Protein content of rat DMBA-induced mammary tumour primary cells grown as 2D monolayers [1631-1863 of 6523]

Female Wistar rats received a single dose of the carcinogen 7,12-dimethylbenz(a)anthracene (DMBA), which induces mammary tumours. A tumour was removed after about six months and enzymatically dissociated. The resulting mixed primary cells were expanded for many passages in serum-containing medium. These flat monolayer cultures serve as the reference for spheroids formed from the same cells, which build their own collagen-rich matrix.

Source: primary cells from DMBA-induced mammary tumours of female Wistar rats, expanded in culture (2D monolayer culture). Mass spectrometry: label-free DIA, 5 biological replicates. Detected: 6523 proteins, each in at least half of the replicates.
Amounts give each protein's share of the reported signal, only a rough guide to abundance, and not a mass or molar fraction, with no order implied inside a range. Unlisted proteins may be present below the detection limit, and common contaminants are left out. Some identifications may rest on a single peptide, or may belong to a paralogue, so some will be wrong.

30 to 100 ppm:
gene	protein
Aamp	Angio-associated, migratory cell protein
Abhd14b	Putative protein-lysine deacylase ABHD14B
Acbd3	Golgi resident protein GCP60
Acot2	Acyl-coenzyme A thioesterase 2, mitochondrial
Aebp1	Adipocyte enhancer-binding protein 1
Agpat4	1-acyl-sn-glycerol-3-phosphate acyltransferase delta
Aip	AH receptor-interacting protein
Akap12	A-kinase anchor protein 12
Aldh4a1	Delta-1-pyrroline-5-carboxylate dehydrogenase, mitochondrial
Aldh6a1	Methylmalonate-semialdehyde/malonate-semialdehyde dehydrogenase [acylating], mitochondrial
Alg2	Alpha-1,3/1,6-mannosyltransferase ALG2
Ap3s1	Adaptor related protein complex 3 subunit sigma 1
App	Amyloid-beta precursor protein
Arf6	ADP-ribosylation factor 6
Arpc5l	Actin-related protein 2/3 complex subunit 5-like protein
Atp1b1	Sodium/potassium-transporting ATPase subunit beta-1
Atp5mf	ATP synthase F(0) complex subunit f, mitochondrial
Auh	Methylglutaconyl-CoA hydratase, mitochondrial
Cd276	CD276 antigen
Cdipt	CDP-diacylglycerol--inositol 3-phosphatidyltransferase
Chp1	Calcineurin B homologous protein 1
Cisd2	CDGSH iron-sulfur domain-containing protein 2
Clpp	ATP-dependent Clp protease proteolytic subunit
Clptm1l	CLPTM1-like
Col3a1	Collagen alpha-1(III) chain
Col6a1	Collagen type VI alpha 1 chain
Col6a3	Collagen type VI alpha 3 chain
Cops2	COP9 signalosome complex subunit 2
Cops5	COP9 signalosome subunit 5
Copz2	Coatomer subunit zeta
Coro1b	Coronin-1B
Cpne3	Copine 3
Csf1	Macrophage colony-stimulating factor 1
Cst3	Cystatin-C
Ctbp1/Ctbp2	C-terminal-binding protein 1
Ddr2	receptor protein-tyrosine kinase
Dhfr	Dihydrofolate reductase
Dhps	Deoxyhypusine synthase
Dhrs1	Dehydrogenase/reductase 1
Dhrs7	Dehydrogenase/reductase 7
Dlg1	Disks large homolog 1
Dnajb4	DnaJ heat shock protein family (Hsp40) member B4
Dnajc7	DnaJ heat shock protein family (Hsp40) member C7
Dpt	Dermatopontin
Dr1	Protein Dr1
Drg2	Developmentally regulated GTP binding protein 2
Dtd1	D-aminoacyl-tRNA deacylase
Ece1	Endothelin-converting enzyme 1
Ech1	Delta(3,5)-Delta(2,4)-dienoyl-CoA isomerase, mitochondrial
Echdc1	Ethylmalonyl-CoA decarboxylase
Eif2b3	Translation initiation factor eIF2B subunit gamma
Eif3k	Eukaryotic translation initiation factor 3 subunit K
Emc2	ER membrane protein complex subunit 2
Emc8	ER membrane protein complex subunit 8
Eps15	Epidermal growth factor receptor pathway substrate 15
Eps15l1	Epidermal growth factor receptor pathway substrate 15-like 1
Ermp1	Endoplasmic reticulum metallopeptidase 1
Esyt2	Extended synaptotagmin 2
Etfdh	Electron transfer flavoprotein-ubiquinone oxidoreductase, mitochondrial
Ethe1	ETHE1, persulfide dioxygenase
F3	Tissue factor
Fam114a1	Family with sequence similarity 114, member A1
Fam3c	Protein FAM3C
Farp1	FERM, ARHGEF and pleckstrin domain-containing protein 1
Fndc3b	Fibronectin type III domain containing 3B
Fubp3	Far upstream element binding protein 3
G6pc3	Glucose-6-phosphatase 3
Gemin5	Gem (nuclear organelle) associated protein 5
Glmp	Glycosylated lysosomal membrane protein
Gnpda1	Glucosamine-6-phosphate isomerase
Golga2	Golgin subfamily A member 2
Golim4	Golgi integral membrane protein 4
Gpd2	Glycerol-3-phosphate dehydrogenase, mitochondrial
Gps1	COP9 signalosome complex subunit 1
Gripap1	GRIP1-associated protein 1
Grpel1	GrpE protein homolog 1, mitochondrial
Gsk3b/Gsk3a	Glycogen synthase kinase-3 beta
Gstm5	Glutathione S-transferase Mu 5
Gyg1	Glycogenin-1
H1-0	Histone H1.0
Hars2	histidine--tRNA ligase
Hebp2	Heme binding protein 2
Hibadh	3-hydroxyisobutyrate dehydrogenase, mitochondrial
Hspbp1	Hsp70-binding protein 1
Htatip2	Protein HTATIP2
Igf2bp2	Insulin-like growth factor 2 mRNA binding protein 2
Ikbkb	Inhibitor of nuclear factor kappa-B kinase subunit beta
Itsn1	Intersectin-1
Kif23	Kinesin-like protein
Krtcap2	Dolichyl-diphosphooligosaccharide--protein glycosyltransferase subunit KCP2
Lamtor1	Ragulator complex protein LAMTOR1
Lamtor2	Late endosomal/lysosomal adaptor, MAPK and MTOR activator 2
Lbr	Delta(14)-sterol reductase LBR
Lmnb1	Lamin-B1
Lrrc14	Leucine-rich repeat-containing protein 14
Lrrc41	Leucine-rich repeat-containing protein 41
Lrrc47	Leucine rich repeat containing 47
Lrrfip1	Leucine-rich repeat flightless-interacting protein 1
Lsm2	U6 snRNA-associated Sm-like protein LSm2
Lsm8	U6 snRNA-associated Sm-like protein LSm8
Man2a1	Alpha-mannosidase 2
Mapk14	Mitogen-activated protein kinase 14
Mat1a/Mat2a	S-adenosylmethionine synthase isoform type-1
Mavs	Mitochondrial antiviral-signaling protein
Mbd2	Methyl-CpG binding domain protein 2
Mcts1	Malignant T-cell-amplified sequence 1
Me2	Malic enzyme
Mfge8	Lactadherin
Mfsd1	Major facilitator superfamily domain containing 1
Mien1	Migration and invasion enhancer 1
Mmp14	Matrix metalloproteinase-14
Mt-co1	Cytochrome c oxidase subunit 1
Mt-nd5	NADH-ubiquinone oxidoreductase chain 5
Mtch2	Mitochondrial carrier 2
Mtx1	Metaxin 1
Mycbp	Myc binding protein
Nagk	N-acetyl-D-glucosamine kinase
Nasp	Nuclear autoantigenic sperm protein
Ncor2	Nuclear receptor co-repressor 2
Ndufa2	NADH dehydrogenase [ubiquinone] 1 alpha subcomplex subunit 2
Ndufa4	NDUFA4, mitochondrial complex associated
Ndufb5	NADH dehydrogenase [ubiquinone] 1 beta subcomplex subunit 5, mitochondrial
Ndufv1	NADH dehydrogenase [ubiquinone] flavoprotein 1, mitochondrial
Nherf1	Na(+)/H(+) exchange regulatory cofactor NHE-RF1
Nolc1	Nucleolar and coiled-body phosphoprotein 1
Nploc4	Nuclear protein localization protein 4 homolog
Nsdhl	Sterol-4-alpha-carboxylate 3-dehydrogenase, decarboxylating
Nudt5	ADP-sugar pyrophosphatase
Nxn	Nucleoredoxin
Ociad1	OCIA domain-containing protein 1
Papola	Poly(A) polymerase
Parp14	Poly [ADP-ribose] polymerase
Parp9	Poly (ADP-ribose) polymerase family, member 9
Pcnp	PEST proteolytic signal-containing nuclear protein
Pcyt1a	Choline-phosphate cytidylyltransferase A
Pdk3	Protein-serine/threonine kinase
Pdpk1	3-phosphoinositide-dependent protein kinase 1
Pds5a	Sister chromatid cohesion protein PDS5 homolog A
Pdxdc1	Pyridoxal-dependent decarboxylase domain containing 1
Pfkm	ATP-dependent 6-phosphofructokinase, muscle type
Pgp	Glycerol-3-phosphate phosphatase
Pigs	GPI-anchor transamidase component PIGS
Pir	Pirin
Plekha3	Sesquipedalian
Plekho2	Pleckstrin homology domain containing O2
Plpbp	Pyridoxal phosphate homeostasis protein
Polr2b	DNA-directed RNA polymerase subunit beta
Ppil1	Peptidyl-prolyl cis-trans isomerase
Ppp1cc	Serine/threonine-protein phosphatase PP1-gamma catalytic subunit
Ppp6c	Serine/threonine-protein phosphatase 6 catalytic subunit
Preb	Guanine nucleotide-exchange factor SEC12
Ptges	Prostaglandin E synthase
Rab11fip5	RAB11 family interacting protein 5
Rab5if	RAB5 interacting factor
Rad23a	UV excision repair protein RAD23
Rai14	Ankycorbin
Rangap1	RAN GTPase activating protein 1
Rasa3	Ras GTPase-activating protein 3
Rbm14	RNA binding motif protein 14
Rela	RELA proto-oncogene, NF-kB subunit
RGD1311744	Similar to RIKEN cDNA 5830475I06
Ripk3	Receptor-interacting serine/threonine-protein kinase 3
Rnf114	E3 ubiquitin-protein ligase RNF114
Rras	Ras-related protein R-Ras
Rrm1	Ribonucleoside-diphosphate reductase
Rrm2	Ribonucleoside-diphosphate reductase subunit M2
Rtca	RNA 3'-terminal-phosphate cyclase (ATP)
Sec23b	Protein transport protein SEC23
Sec24b	SEC24 homolog B, COPII coat complex component
Sel1l	Protein sel-1 homolog 1
Septin5	Septin-5
Serpinb9	Serpin family B member 9
Setd3	Actin-histidine N-methyltransferase
Sf3a1	Splicing factor 3a, subunit 1
Shmt1	Serine hydroxymethyltransferase
Sik3	non-specific serine/threonine protein kinase
Skic3	Tetratricopeptide repeat domain 37
Slc16a3	Monocarboxylate transporter 4
Slc25a20	Mitochondrial carnitine/acylcarnitine carrier protein
Snx7	Sorting nexin 7
Spata5	Spermatogenesis associated 5
Spcs2	Signal peptidase complex subunit 2
Sqstm1	Sequestosome-1
Srp14	Signal recognition particle 14 kDa protein
Srp9	Signal recognition particle 9 kDa protein
Srsf11	Serine and arginine rich splicing factor 11
Srxn1	sulfiredoxin
Stt3b	dolichyl-diphosphooligosaccharide--protein glycotransferase
Stx5	Syntaxin-5
Sucla2	Succinate--CoA ligase
Supt16h	FACT complex subunit
Taok3	Serine/threonine-protein kinase TAO3
Tars2	Threonine--tRNA ligase, mitochondrial
Tbc1d15	TBC1 domain family, member 15
Tbl1x	Transducin (beta)-like 1 X-linked
Tcof1	Treacle ribosome biogenesis factor 1
Tfrc	Transferrin receptor protein 1
Thop1	Thimet oligopeptidase
Thtpa	Thiamine-triphosphatase
Tial1	Tia1 cytotoxic granule-associated RNA binding protein-like 1
Tmed3	Transmembrane emp24 domain-containing protein 3
Tmem115	Transmembrane protein 115
Tmem165	Putative divalent cation/proton antiporter TMEM165
Tmem167a	Protein kish
Tmem263	Transmembrane protein 263
Tmx4	Thioredoxin-related transmembrane protein 4
Tollip	Toll-interacting protein
Tomm20	Mitochondrial import receptor subunit TOM20 homolog
Tra2b	Transformer-2 protein homolog beta
Traf2	TNF receptor-associated factor
Triobp	TRIO and F-actin binding protein
Trip11	Thyroid hormone receptor interactor 11
Trpv2	Transient receptor potential cation channel subfamily V member 2
Tsc22d1	TSC22 domain family protein 1
Tspan31	Tetraspanin-31
Ubac1	Ubiquitin-associated domain-containing protein 1
Ubl4a	Ubiquitin-like protein 4A
Ubxn4	UBX domain-containing protein 4
Ugt1a1/Ugt1a6/Ugt1a5/…	UDP-glucuronosyltransferase 1A1
Usp15	Ubiquitin carboxyl-terminal hydrolase 15
Usp4	Ubiquitin carboxyl-terminal hydrolase 4
Usp9x	ubiquitinyl hydrolase 1
Vps36	Vacuolar protein-sorting-associated protein 36
Vps4a	Vacuolar protein sorting-associated protein 4A
Washc3	WASH complex subunit 3
Wbp2	WW domain-binding protein 2
Wdr77	Methylosome protein WDR77
Xxylt1	Xyloside xylosyltransferase 1
Yipf3	Protein YIPF3
Zc3h15	Zinc finger CCCH domain-containing protein 15
Zfpl1	Zinc finger protein-like 1
Znrd2	Zinc ribbon domain containing 2
Zranb2	Zinc finger Ran-binding domain-containing protein 2